# GLYMA_06G137800 (NAC-A/B domain-containing protein), Glycine max [I1KB26]

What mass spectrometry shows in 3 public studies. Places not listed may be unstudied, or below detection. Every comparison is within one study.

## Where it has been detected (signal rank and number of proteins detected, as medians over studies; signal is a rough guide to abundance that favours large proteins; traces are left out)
• tofu	no. 400 of 1300 (1 study)
• leaf	no. 940 of 7200 (1 study)
• root	no. 2900 of 5500 (1 study)